CCSAP Centriole, cilia and spindle-associated protein in Homo sapiens

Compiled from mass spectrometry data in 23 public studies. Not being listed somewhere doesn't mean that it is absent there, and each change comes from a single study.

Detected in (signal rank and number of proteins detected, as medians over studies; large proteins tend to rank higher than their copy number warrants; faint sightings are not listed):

hippocampus [rank 2600 of 4700 (2 studies, 2200 to 2900)]
cerebellum [rank 2400 of 3800 (1 study)]
CA1 region of hippocampus [rank 2900 of 5300 (1 study)]
perirhinal cortex [rank 2800 of 4900 (1 study)]
entorhinal cortex [rank 2800 of 4800 (1 study)]
telencephalic organoids [rank 3400 of 5900 (1 study)]
cerebral cortex [rank 3600 of 6200 (2 studies, 3500 to 3800)]
dentate gyrus [rank 3300 of 4900 (1 study)]
iPSC-derived retinal pigment epithelium [rank 4400 of 7600 (1 study)]
CD4+ T cells [rank 4800 of 7700 (1 study)]
prefrontal cortex [rank 5100 of 8500 (1 study)]
hippocampal graft (Homo sapiens with Mus musculus) [rank 5000 of 7600 (1 study)]

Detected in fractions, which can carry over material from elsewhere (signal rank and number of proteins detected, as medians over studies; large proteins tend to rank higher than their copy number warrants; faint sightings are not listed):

KE-37 cells, centrosomes [rank 420 of 3000 (1 study)]

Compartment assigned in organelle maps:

mitochondrial membrane (UniProt gives cytoplasm and cytoskeleton) [HCC827 cells, NCI-H322 cells, U251 cells]
mitochondrion (UniProt gives cytoplasm and cytoskeleton) [NCI-H1975 cells, NCI-H2009 cells, NCI-H727 cells]

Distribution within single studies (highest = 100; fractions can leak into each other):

BT-20 cells 100, SUM149PT cells 80, CAL-51 cells 71, HCC38 cells 69, down to T47D cells 47
HPB-ALL cells 100, COG-LL-319h cells 78, COG-LL-317 cells 70, 380 cells 67, down to CCRF-SB cells 28

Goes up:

MG132 vs DMSO in complete medium [human HEK293T cells]: 1.9x (n=4)
MLN4924 vs DMSO in complete medium [human HEK293T cells]: 2.2x (n=4)
MG132 vs DMSO in cysteine-free medium [human HEK293T cells]: 2x (n=4)
MLN4924 vs DMSO in cysteine-free medium [human HEK293T cells]: 1.7x (n=4)
talazoparib (50 nM, 48 h) vs DMSO [human MEL202 uveal melanoma cells with SF3B1 R625G mutation]: 1.4x (n=3)

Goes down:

EBV infection (2 days) vs uninfected [primary B cells isolated from human peripheral blood and cultured]: 2.2x (n=3)
EBV infection (4 days) vs uninfected [primary B cells isolated from human peripheral blood and cultured]: 4.9x (n=3)
EBV infection (7 days) vs uninfected [primary B cells isolated from human peripheral blood and cultured]: 4.6x (n=3)
EBV infection (14 days) vs uninfected [primary B cells isolated from human peripheral blood and cultured]: 3.8x (n=3)
EBV infection (28 days) vs uninfected [primary B cells isolated from human peripheral blood and cultured]: 2.9x (n=3)
MARCHF6 knockout vs non-targeting control [human HEK293T cells]: 1.7x (n=3)
SW620 vs SW480 cells [human SW620 colorectal adenocarcinoma cells vs human SW480 colorectal adenocarcinoma cells]: 1.4x (n=3)

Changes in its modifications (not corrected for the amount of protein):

S145 phosphorylation (Q6IQ19): cisplatin for 24 h vs untreated, V5-CT45 cells [human OVCAR5 ovarian cancer cells]: quantified only in CT45 untreated (n=4)
S145 phosphorylation (Q6IQ19): 4 days vs 0 min of differentiation [human pluripotent stem cells differentiating into cerebral organoids]: 1.6x higher (n=4)
S145 phosphorylation (Q6IQ19): 8 days vs 0 min of differentiation [human pluripotent stem cells differentiating into cerebral organoids]: 1.7x higher (n=4)
S240 phosphorylation (Q6IQ19): DYRK1B-SFB overexpression (doxycycline, 36 h) vs DYRK1B control line [human RPE1 epithelial cells]: 1.3x higher (n=2)
S80 phosphorylation (Q6IQ19): DYRK1B-SFB overexpression (doxycycline, 36 h) vs DYRK1B control line [human RPE1 epithelial cells]: 1.8x higher (n=2)